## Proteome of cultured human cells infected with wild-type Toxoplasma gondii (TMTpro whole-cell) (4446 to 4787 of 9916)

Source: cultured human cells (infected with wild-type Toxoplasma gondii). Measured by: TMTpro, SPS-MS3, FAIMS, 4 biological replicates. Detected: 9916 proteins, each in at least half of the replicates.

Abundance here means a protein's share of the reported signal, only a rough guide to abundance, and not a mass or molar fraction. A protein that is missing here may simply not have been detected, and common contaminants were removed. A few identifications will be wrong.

Gene name	Name	Organism	Share (ppm)
TGGT1_218250	TAP42 family protein	Toxoplasma gondii	28
TGGT1_311920	GRAM domain-containing protein	Toxoplasma gondii	28
TGGT1_273500	Probable UDP-N-acetylglucosamine--peptide N-acetylglucosaminyltransferase SPINDLY	Toxoplasma gondii	28
RAB1B	Ras-related protein Rab-1B	Homo sapiens	28
TGGT1_250730	Putative 60S ribosomal protein L7-B	Toxoplasma gondii	28
MED1	Mediator of RNA polymerase II transcription subunit 1	Homo sapiens	28
THUMPD3	tRNA (guanine(6)-N(2))-methyltransferase THUMP3	Homo sapiens	28
TGGT1_359190	Leucine rich repeat protein	Toxoplasma gondii	28
TGGT1_259220	RNA helicase	Toxoplasma gondii	28
NOB1	RNA-binding protein NOB1	Homo sapiens	28
TGGT1_290678	Transmembrane protein	Toxoplasma gondii	28
THOC6	THO complex subunit 6	Homo sapiens	28
TGGT1_261470	Putative U6 snRNA-associated Sm family protein LSm6	Toxoplasma gondii	28
TGGT1_272740	DNA-directed RNA polymerase subunit beta	Toxoplasma gondii	28
TGGT1_254500	WD domain, G-beta repeat-containing protein	Toxoplasma gondii	28
USP33	Ubiquitin carboxyl-terminal hydrolase 33	Homo sapiens	28
TGGT1_318550	Uncharacterized protein	Toxoplasma gondii	28
COL4A1	Collagen alpha-1(IV) chain	Homo sapiens	28
PAWR	PRKC apoptosis WT1 regulator protein	Homo sapiens	28
RBFOX2	RNA binding protein fox-1 homolog 2	Homo sapiens	28
NANS	N-acetylneuraminate-9-phosphate synthase	Homo sapiens	28
TGGT1_258000	Uncharacterized protein	Toxoplasma gondii	28
ETF1	Eukaryotic peptide chain release factor subunit 1	Homo sapiens	28
TOR1A	Torsin-1A	Homo sapiens	28
INTS4	Integrator complex subunit 4	Homo sapiens	28
TGGT1_260010	Acetyltransferase, GNAT family protein	Toxoplasma gondii	28
PLIN3	Perilipin-3	Homo sapiens	28
TGGT1_230860	Autophagy protein 5	Toxoplasma gondii	28
TGGT1_295620	C3H1-type domain-containing protein	Toxoplasma gondii	28
STRN4	Striatin-4	Homo sapiens	28
CLINT1	Clathrin interactor 1	Homo sapiens	28
TGGT1_232760	Protein phosphatase inhibitor IPP2	Toxoplasma gondii	28
CDC42BPB	Serine/threonine-protein kinase MRCK beta	Homo sapiens	28
TFAP4	Transcription factor AP-4	Homo sapiens	28
ATP6AP1	V-type proton ATPase subunit S1	Homo sapiens	28
TAF4	Transcription initiation factor TFIID subunit 4	Homo sapiens	28
TGGT1_215710	Uncharacterized protein	Toxoplasma gondii	28
TGGT1_220250	Nucleotide-sensitive chloride conductance regulator (ICln) protein	Toxoplasma gondii	28
TGGT1_251850	Serine/threonine-protein phosphatase	Toxoplasma gondii	28
TGGT1_248500	Nucleoporin Nup54 alpha-helical domain-containing protein	Toxoplasma gondii	28
ZDHHC5	Palmitoyltransferase ZDHHC5	Homo sapiens	27
PYGB	Glycogen phosphorylase, brain form	Homo sapiens	27
TGGT1_213890	Myb family DNA-binding domain-containing protein	Toxoplasma gondii	27
MYPN	Myopalladin	Homo sapiens	27
GLRX5	Glutaredoxin-related protein 5, mitochondrial	Homo sapiens	27
CAPZA2	F-actin-capping protein subunit alpha-2	Homo sapiens	27
UBXN1	UBX domain-containing protein 1	Homo sapiens	27
LSM8	U6 snRNA-associated Sm-like protein LSm8	Homo sapiens	27
TGGT1_220610	Protein phosphatase 2C domain-containing protein	Toxoplasma gondii	27
TGGT1_223590	proteasome endopeptidase complex	Toxoplasma gondii	27
DUS2	tRNA-dihydrouridine(20) synthase [NAD(P)+]-like	Homo sapiens	27
DDX55	ATP-dependent RNA helicase DDX55	Homo sapiens	27
NF2	Merlin	Homo sapiens	27
TGGT1_249170	Ras family protein	Toxoplasma gondii	27
MPHOSPH8	M-phase phosphoprotein 8	Homo sapiens	27
STK24	Serine/threonine-protein kinase 24	Homo sapiens	27
KIAA1671	Uncharacterized protein KIAA1671	Homo sapiens	27
ZCCHC9	Zinc finger CCHC domain-containing protein 9	Homo sapiens	27
TGGT1_270220	Uncharacterized protein	Toxoplasma gondii	27
BRK1	Protein BRICK1	Homo sapiens	27
ACOT7	Cytosolic acyl coenzyme A thioester hydrolase	Homo sapiens	27
SYF2	Pre-mRNA-splicing factor SYF2	Homo sapiens	27
PSMA3	Proteasome subunit alpha type-3	Homo sapiens	27
BLVRB	Flavin reductase (NADPH)	Homo sapiens	27
SIPA1L3	Signal-induced proliferation-associated 1-like protein 3	Homo sapiens	27
PHLDB2	Pleckstrin homology-like domain family B member 2	Homo sapiens	27
TGGT1_211860	Transmembrane protein	Toxoplasma gondii	27
RBMXL1	RNA binding motif protein, X-linked-like-1	Homo sapiens	27
TGGT1_309560	Nmda receptor glutamate-binding chain	Toxoplasma gondii	27
TGGT1_258458	Uncharacterized protein	Toxoplasma gondii	27
RDH13	Retinol dehydrogenase 13	Homo sapiens	27
ZNF787	Zinc finger protein 787	Homo sapiens	27
MED22	Mediator of RNA polymerase II transcription subunit 22	Homo sapiens	27
NACA	Nascent polypeptide-associated complex subunit alpha, muscle-specific form	Homo sapiens	27
NUP58	Nucleoporin p58/p45	Homo sapiens	27
C9orf78	Splicing factor C9orf78	Homo sapiens	27
PKP3	Plakophilin-3	Homo sapiens	27
UBN2	Ubinuclein-2	Homo sapiens	27
MTX1	Metaxin-1	Homo sapiens	27
POLR3A	DNA-directed RNA polymerase III subunit RPC1	Homo sapiens	27
SARS1	Serine--tRNA ligase, cytoplasmic	Homo sapiens	27
CMC4	Cx9C motif-containing protein 4	Homo sapiens	27
SYMPK	Symplekin	Homo sapiens	27
NPAT	Protein NPAT	Homo sapiens	27
TGGT1_252440	Peptidase c13 family protein	Toxoplasma gondii	27
TGGT1_219130	NADPH-glutathione reductase	Toxoplasma gondii	27
FARP1	FERM, ARHGEF and pleckstrin domain-containing protein 1	Homo sapiens	27
TGGT1_209240	16S rRNA (uracil(1498)-N(3))-methyltransferase	Toxoplasma gondii	27
KAT2A	Histone acetyltransferase KAT2A	Homo sapiens	27
TOR1AIP2	Torsin-1A-interacting protein 2	Homo sapiens	27
TGGT1_312622	DUF803 domain-containing protein	Toxoplasma gondii	27
TGGT1_222210	SPFH domain / Band 7 family protein	Toxoplasma gondii	27
SPPL2A	Signal peptide peptidase-like 2A	Homo sapiens	27
CNTNAP1	Contactin-associated protein 1	Homo sapiens	27
PRC1	Protein regulator of cytokinesis 1	Homo sapiens	27
TGGT1_271290	SURP motif domain-containing protein	Toxoplasma gondii	27
TGGT1_260240	poly(A)-specific ribonuclease	Toxoplasma gondii	27
TGGT1_225860	Uncharacterized protein	Toxoplasma gondii	27
CLPTM1	Putative lipid scramblase CLPTM1	Homo sapiens	27
RAB3GAP1	Rab3 GTPase-activating protein catalytic subunit	Homo sapiens	27
APEH	Acylamino-acid-releasing enzyme	Homo sapiens	27
TGGT1_304660	Prostaglandin E synthase 2	Toxoplasma gondii	27
TGGT1_260310	ATP-binding cassette transporter ABC.B1	Toxoplasma gondii	27
RAB5A	Ras-related protein Rab-5A	Homo sapiens	27
TOE1	Target of EGR1 protein 1	Homo sapiens	27
ECT2	Protein ECT2	Homo sapiens	27
TGGT1_263750	Uncharacterized protein	Toxoplasma gondii	27
MED18	Mediator of RNA polymerase II transcription subunit 18	Homo sapiens	27
TGGT1_240510	Uncharacterized protein	Toxoplasma gondii	27
TGGT1_204550	AMP-dependent synthetase/ligase domain-containing protein	Toxoplasma gondii	27
CCDC134	Coiled-coil domain-containing protein 134	Homo sapiens	27
TGGT1_266450	Lysine decarboxylase family protein	Toxoplasma gondii	27
RAMAC	RNA guanine-N7 methyltransferase activating subunit	Homo sapiens	27
RBMX2	RNA-binding motif protein, X-linked 2	Homo sapiens	27
TGGT1_227000	Uncharacterized protein	Toxoplasma gondii	27
TGGT1_263650	RNA helicase	Toxoplasma gondii	27
NDUFS3	NADH dehydrogenase [ubiquinone] iron-sulfur protein 3, mitochondrial	Homo sapiens	27
AKAP13	A-kinase anchor protein 13	Homo sapiens	27
NDUFS6	NADH dehydrogenase [ubiquinone] iron-sulfur protein 6, mitochondrial	Homo sapiens	27
TGGT1_270620	ATP-dependent RNA helicase	Toxoplasma gondii	27
ABHD11	sn-1-specific diacylglycerol lipase ABHD11	Homo sapiens	27
QRSL1	Glutamyl-tRNA(Gln) amidotransferase subunit A, mitochondrial	Homo sapiens	27
TGGT1_309380	Nuf2	Toxoplasma gondii	27
TXNDC9	Thioredoxin domain-containing protein 9	Homo sapiens	27
TGGT1_212760	Uncharacterized protein	Toxoplasma gondii	27
TGGT1_217555	Uncharacterized protein	Toxoplasma gondii	27
AK1	Adenylate kinase isoenzyme 1	Homo sapiens	27
TGGT1_280540	HEAT repeat-containing protein	Toxoplasma gondii	27
TGGT1_203400	Transmembrane protein	Toxoplasma gondii	27
ECSIT	Evolutionarily conserved signaling intermediate in Toll pathway, mitochondrial	Homo sapiens	27
DHODH	Dihydroorotate dehydrogenase (quinone), mitochondrial	Homo sapiens	27
PKN2	Serine/threonine-protein kinase N2	Homo sapiens	27
TGGT1_244700	NAD(+)/NADH kinase domain-containing protein	Toxoplasma gondii	27
TGGT1_294250	WD domain, G-beta repeat-containing protein	Toxoplasma gondii	27
UBR4	E3 ubiquitin-protein ligase UBR4	Homo sapiens	27
PARD3	Partitioning defective 3 homolog	Homo sapiens	27
ERGIC2	Endoplasmic reticulum-Golgi intermediate compartment protein 2	Homo sapiens	27
TGGT1_271060	Sec1 family protein	Toxoplasma gondii	27
TGGT1_267775	RAP domain-containing protein	Toxoplasma gondii	27
PPIL4	Peptidyl-prolyl cis-trans isomerase-like 4	Homo sapiens	27
TGGT1_254660	Ankyrin repeat-containing protein	Toxoplasma gondii	26
TGGT1_230430	Putative vesicle-associated membrane protein	Toxoplasma gondii	26
DHDDS	Dehydrodolichyl diphosphate synthase complex subunit DHDDS	Homo sapiens	26
TGGT1_255310	Zinc finger (CCCH type) motif-containing protein	Toxoplasma gondii	26
TGGT1_318620	RNA-directed RNA polymerase	Toxoplasma gondii	26
TGGT1_315250	Putative GAMM1 protein	Toxoplasma gondii	26
TGGT1_228080	tRNA-dihydrouridine(47) synthase [NAD(P)(+)]	Toxoplasma gondii	26
RAB13	Ras-related protein Rab-13	Homo sapiens	26
KANK4	KN motif and ankyrin repeat domain-containing protein 4	Homo sapiens	26
P3H2	Prolyl 3-hydroxylase 2	Homo sapiens	26
HACD3	Very-long-chain (3R)-3-hydroxyacyl-CoA dehydratase 3	Homo sapiens	26
SEC24A	Protein transport protein Sec24A	Homo sapiens	26
PCYOX1	Prenylcysteine oxidase 1	Homo sapiens	26
BCOR	BCL-6 corepressor	Homo sapiens	26
TGGT1_268770	protein-tyrosine-phosphatase	Toxoplasma gondii	26
FOXK1	Forkhead box protein K1	Homo sapiens	26
TGGT1_261210	Putative 26s proteasome subunit p55	Toxoplasma gondii	26
TGGT1_230220	Uncharacterized protein	Toxoplasma gondii	26
TGGT1_263150	Tetratricopeptide repeat-containing protein	Toxoplasma gondii	26
PLD3	5'-3' exonuclease PLD3	Homo sapiens	26
CWC15	Spliceosome-associated protein CWC15 homolog	Homo sapiens	26
TGGT1_286650	Uncharacterized protein	Toxoplasma gondii	26
TGGT1_236580	H/ACA ribonucleoprotein complex subunit 2	Toxoplasma gondii	26
TP53RK	EKC/KEOPS complex subunit TP53RK	Homo sapiens	26
TGGT1_213072	Sec1 family protein	Toxoplasma gondii	26
RPP30	Ribonuclease P protein subunit p30	Homo sapiens	26
TGGT1_285970	Putative 30S ribosomal protein S5	Toxoplasma gondii	26
ALG1	Chitobiosyldiphosphodolichol beta-mannosyltransferase	Homo sapiens	26
TGGT1_202490	AP2 domain transcription factor AP2VIIa-7	Toxoplasma gondii	26
HSD17B12	Very-long-chain 3-oxoacyl-CoA reductase	Homo sapiens	26
DDA1	DET1- and DDB1-associated protein 1	Homo sapiens	26
EXOSC5	Exosome complex component RRP46	Homo sapiens	26
TGGT1_211720	AP2 domain transcription factor AP2IV-5	Toxoplasma gondii	26
WWP2	NEDD4-like E3 ubiquitin-protein ligase WWP2	Homo sapiens	26
DDAH2	Putative hydrolase DDAH2	Homo sapiens	26
TGGT1_220320	BSD domain-containing protein	Toxoplasma gondii	26
NUTF2	Nuclear transport factor 2	Homo sapiens	26
SP1	Transcription factor Sp1	Homo sapiens	26
PCLAF	PCNA-associated factor	Homo sapiens	26
TGGT1_265520	Uncharacterized protein	Toxoplasma gondii	26
TGGT1_305180	Na+/H+ exchanger NHE3	Toxoplasma gondii	26
PRCC	Proline-rich protein PRCC	Homo sapiens	26
TGGT1_272550	Serine/threonine-protein phosphatase 4 regulatory subunit 3-like central domain-containing protein	Toxoplasma gondii	26
CBX4	E3 SUMO-protein ligase CBX4	Homo sapiens	26
TGGT1_267590	Transmembrane protein	Toxoplasma gondii	26
BTAF1	TATA-binding protein-associated factor 172	Homo sapiens	26
ZC3H3	Zinc finger CCCH domain-containing protein 3	Homo sapiens	26
CDK13	Cyclin-dependent kinase 13	Homo sapiens	26
TGGT1_232800	Uncharacterized protein	Toxoplasma gondii	26
TGGT1_283510	IMC-associated protein 1	Toxoplasma gondii	26
TGGT1_289520	Uncharacterized protein	Toxoplasma gondii	26
INTS3	Integrator complex subunit 3	Homo sapiens	26
MTARC1	Mitochondrial amidoxime-reducing component 1	Homo sapiens	26
ADRM1	Proteasomal ubiquitin receptor ADRM1	Homo sapiens	26
TGGT1_236270	RING-type domain-containing protein	Toxoplasma gondii	26
TGGT1_277990	Ubiquitin thioesterase OTU	Toxoplasma gondii	26
UTP25	U3 small nucleolar RNA-associated protein 25 homolog	Homo sapiens	26
SEC23IP	SEC23-interacting protein	Homo sapiens	26
TGGT1_281900	SET domain containing lysine methyltransferase KMTox	Toxoplasma gondii	26
TGGT1_226870A	Tubulin gamma chain	Toxoplasma gondii	26
SPATS2L	SPATS2-like protein	Homo sapiens	26
TGGT1_204060	SNARE domain-containing protein	Toxoplasma gondii	26
TGGT1_254390	CRAL/TRIO domain-containing protein	Toxoplasma gondii	26
TRIM27	Zinc finger protein RFP	Homo sapiens	26
CYB5A	Cytochrome b5	Homo sapiens	26
TGGT1_239010	Uncharacterized protein	Toxoplasma gondii	26
TGGT1_230590	Chitobiosyldiphosphodolichol beta-mannosyltransferase	Toxoplasma gondii	26
CMTR1	Cap-specific mRNA (nucleoside-2'-O-)-methyltransferase 1	Homo sapiens	26
GORASP2	Golgi reassembly-stacking protein 2	Homo sapiens	26
COPS2	COP9 signalosome complex subunit 2	Homo sapiens	26
TGGT1_219790B	Pre-mRNA processing factor PRP3	Toxoplasma gondii	26
RBM7	RNA-binding protein 7	Homo sapiens	26
KIAA1191	Putative monooxygenase p33MONOX	Homo sapiens	26
TGGT1_313990	CBF/Mak21 family protein	Toxoplasma gondii	26
COQ7	NADPH-dependent 3-demethoxyubiquinone 3-hydroxylase, mitochondrial	Homo sapiens	26
ITGA3	Integrin alpha-3	Homo sapiens	26
TGGT1_228230	Uncharacterized protein	Toxoplasma gondii	26
NUFIP1	FMR1-interacting protein NUFIP1	Homo sapiens	26
YBX3	Y-box-binding protein 3	Homo sapiens	26
TGGT1_272710	AP2 domain transcription factor AP2VIII-4	Toxoplasma gondii	26
TGGT1_283740	RNA recognition motif-containing protein	Toxoplasma gondii	26
SDHAF3	Succinate dehydrogenase assembly factor 3, mitochondrial	Homo sapiens	26
TGGT1_238410	Uncharacterized protein	Toxoplasma gondii	25
TGGT1_213660	Zinc finger (CCCH type) motif-containing protein	Toxoplasma gondii	25
HOXC10	Homeobox protein Hox-C10	Homo sapiens	25
TGGT1_217910	DNA-directed DNA polymerase	Toxoplasma gondii	25
TGGT1_245640	Uncharacterized protein	Toxoplasma gondii	25
TGGT1_295658	E3 ubiquitin-protein ligase	Toxoplasma gondii	25
RO60	RNA-binding protein RO60	Homo sapiens	25
CPVL	Probable serine carboxypeptidase CPVL	Homo sapiens	25
IQGAP3	Ras GTPase-activating-like protein IQGAP3	Homo sapiens	25
TGGT1_240450	Maf family protein	Toxoplasma gondii	25
RTF2	Replication termination factor 2	Homo sapiens	25
MRPL34	Large ribosomal subunit protein bL34m	Homo sapiens	25
DNAJC13	DnaJ homolog subfamily C member 13	Homo sapiens	25
TGGT1_318470	AP2 domain transcription factor AP2IV-4	Toxoplasma gondii	25
MED10	Mediator of RNA polymerase II transcription subunit 10	Homo sapiens	25
TNFRSF10A	Tumor necrosis factor receptor superfamily member 10A	Homo sapiens	25
STX8	Syntaxin-8	Homo sapiens	25
SAR1B	Small COPII coat GTPase SAR1B	Homo sapiens	25
TGGT1_254030	Zinc finger CDGSH-type domain-containing protein	Toxoplasma gondii	25
TGGT1_265260	Uncharacterized protein	Toxoplasma gondii	25
TGGT1_238110	Replication factor a protein 3 protein	Toxoplasma gondii	25
DPF2	Zinc finger protein ubi-d4	Homo sapiens	25
BCCIP	BRCA2 and CDKN1A-interacting protein	Homo sapiens	25
MICA	MHC class I polypeptide-related sequence A	Homo sapiens	25
BET1	BET1 homolog	Homo sapiens	25
TGGT1_246982	ALG11 mannosyltransferase N-terminal domain-containing protein	Toxoplasma gondii	25
TTK	Dual specificity protein kinase TTK	Homo sapiens	25
TGGT1_253330	Rhoptry kinase family protein	Toxoplasma gondii	25
TGGT1_231460	Uncharacterized protein	Toxoplasma gondii	25
EHD1	EH domain-containing protein 1	Homo sapiens	25
TGGT1_259990	SAC3/GANP family protein	Toxoplasma gondii	25
TGGT1_249030	Endonuclease/exonuclease/phosphatase family protein	Toxoplasma gondii	25
RTTN	Rotatin	Homo sapiens	25
TAGLN	Transgelin	Homo sapiens	25
TGGT1_271430	Tetratricopeptide repeat-containing protein	Toxoplasma gondii	25
TGGT1_217550	Dynactin subunit 6	Toxoplasma gondii	25
TGGT1_315530	CNH domain-containing protein	Toxoplasma gondii	25
CHST14	Carbohydrate sulfotransferase 14	Homo sapiens	25
NDC80	Kinetochore protein NDC80 homolog	Homo sapiens	25
ANP32B	Acidic leucine-rich nuclear phosphoprotein 32 family member B	Homo sapiens	25
TGGT1_286260	Tetratricopeptide repeat-containing protein	Toxoplasma gondii	25
PTPN11	Tyrosine-protein phosphatase non-receptor type 11	Homo sapiens	25
PIGT	GPI-anchor transamidase component PIGT	Homo sapiens	25
SHMT1	Serine hydroxymethyltransferase, cytosolic	Homo sapiens	25
TGGT1_268570	Zinc finger (CCCH type) motif-containing protein	Toxoplasma gondii	25
ZMYM2	Zinc finger MYM-type protein 2	Homo sapiens	25
ALDH4A1	Delta-1-pyrroline-5-carboxylate dehydrogenase, mitochondrial	Homo sapiens	25
ZNF346	Zinc finger protein 346	Homo sapiens	25
RNASET2	Ribonuclease T2	Homo sapiens	25
METTL3	N(6)-adenosine-methyltransferase catalytic subunit METTL3	Homo sapiens	25
GAK	Cyclin-G-associated kinase	Homo sapiens	25
TGGT1_306430	Spindle assembly abnormal protein 6 N-terminal domain-containing protein	Toxoplasma gondii	25
TGGT1_314470	Uncharacterized protein	Toxoplasma gondii	25
MARS2	Methionine--tRNA ligase, mitochondrial	Homo sapiens	25
TBCB	Tubulin-folding cofactor B	Homo sapiens	25
TGGT1_278975	ICE family protease (Caspase) p20 domain-containing protein	Toxoplasma gondii	25
TGGT1_314260	Uncharacterized protein	Toxoplasma gondii	25
TGGT1_305010	Putative pre-mRNA branch site protein p14	Toxoplasma gondii	25
UQCC3	Ubiquinol-cytochrome-c reductase complex assembly factor 3	Homo sapiens	25
OSBPL10	Oxysterol-binding protein-related protein 10	Homo sapiens	25
TGGT1_254510	Ankyrin repeat-containing protein	Toxoplasma gondii	25
TGGT1_246970	3'-5' exonuclease domain-containing protein	Toxoplasma gondii	25
ZPR1	Zinc finger protein ZPR1	Homo sapiens	25
TGGT1_230350	EF-hand domain-containing protein	Toxoplasma gondii	25
MED12	Mediator of RNA polymerase II transcription subunit 12	Homo sapiens	25
CHID1	Chitinase domain-containing protein 1	Homo sapiens	25
TBL1XR1	F-box-like/WD repeat-containing protein TBL1XR1	Homo sapiens	25
IDE	Insulin-degrading enzyme	Homo sapiens	25
VPS4B	Vacuolar protein sorting-associated protein 4B	Homo sapiens	25
CC2D1B	Coiled-coil and C2 domain-containing protein 1B	Homo sapiens	25
BLMH	Bleomycin hydrolase	Homo sapiens	24
CDYL	Chromodomain Y-like protein	Homo sapiens	24
SLC12A4	Solute carrier family 12 member 4	Homo sapiens	24
RPUSD3	Mitochondrial mRNA pseudouridine synthase RPUSD3	Homo sapiens	24
TGGT1_231040	3' exoribonuclease family, domain 1 domain-containing protein	Toxoplasma gondii	24
ATF1	Cyclic AMP-dependent transcription factor ATF-1	Homo sapiens	24
TGGT1_241150	carnosine N-methyltransferase	Toxoplasma gondii	24
PTTG1IP	Pituitary tumor-transforming gene 1 protein-interacting protein	Homo sapiens	24
TGGT1_306890	Uncharacterized protein	Toxoplasma gondii	24
MED29	Mediator of RNA polymerase II transcription subunit 29	Homo sapiens	24
MAPK1	Mitogen-activated protein kinase 1	Homo sapiens	24
TGGT1_307040	Shikimate dehydrogenase substrate binding domain-containing protein	Toxoplasma gondii	24
AHSA1	Activator of 90 kDa heat shock protein ATPase homolog 1	Homo sapiens	24
WDR55	WD repeat-containing protein 55	Homo sapiens	24
WASHC2C	WASH complex subunit 2C	Homo sapiens	24
TGGT1_316100	Queuine trna-ribosyltransferase domain-containing protein	Toxoplasma gondii	24
CFAP20	Cilia- and flagella-associated protein 20	Homo sapiens	24
TGGT1_270710	WW domain binding protein 11	Toxoplasma gondii	24
TGGT1_297690	Uncharacterized protein	Toxoplasma gondii	24
TGGT1_285710	Thioesterase domain-containing protein	Toxoplasma gondii	24
GATC	Glutamyl-tRNA(Gln) amidotransferase subunit C, mitochondrial	Homo sapiens	24
LUC7L	Putative RNA-binding protein Luc7-like 1	Homo sapiens	24
PKP4	Plakophilin-4	Homo sapiens	24
TOMM7	Mitochondrial import receptor subunit TOM7 homolog	Homo sapiens	24
SAP30BP	SAP30-binding protein	Homo sapiens	24
PTPN23	Tyrosine-protein phosphatase non-receptor type 23	Homo sapiens	24
TGGT1_293430	Transmembrane protein	Toxoplasma gondii	24
EPC2	Enhancer of polycomb homolog 2	Homo sapiens	24
RABGAP1	Rab GTPase-activating protein 1	Homo sapiens	24
TGGT1_277740	Zinc finger, C3HC4 type (RING finger) domain-containing protein	Toxoplasma gondii	24
TGGT1_289080	HEAT repeat-containing protein	Toxoplasma gondii	24
CABIN1	Calcineurin-binding protein cabin-1	Homo sapiens	24
TGGT1_255890	monodehydroascorbate reductase (NADH)	Toxoplasma gondii	24
ZMPSTE24	CAAX prenyl protease 1 homolog	Homo sapiens	24
RAB35	Ras-related protein Rab-35	Homo sapiens	24
ZBTB11	Zinc finger and BTB domain-containing protein 11	Homo sapiens	24
TGGT1_234280	AMP deaminase	Toxoplasma gondii	24
TGGT1_231920	Oxidoreductase, short chain dehydrogenase/reductase family protein	Toxoplasma gondii	24
SCPEP1	Retinoid-inducible serine carboxypeptidase	Homo sapiens	24
GNAO1	Guanine nucleotide-binding protein G(o) subunit alpha	Homo sapiens	24
MEN1	Menin	Homo sapiens	24
CTSZ	Cathepsin Z	Homo sapiens	24
APOO	MICOS complex subunit MIC26	Homo sapiens	24
TGGT1_265440	PPP4R2	Toxoplasma gondii	24
TGGT1_215230	RNA recognition motif-containing protein	Toxoplasma gondii	24
TGGT1_265010	Glutamate 5-kinase domain-containing protein	Toxoplasma gondii	24
BCL7C	B-cell CLL/lymphoma 7 protein family member C	Homo sapiens	24
UBQLN1	Ubiquilin-1	Homo sapiens	24
ABLIM1	Actin-binding LIM protein 1	Homo sapiens	24
DHRS1	Dehydrogenase/reductase SDR family member 1	Homo sapiens	24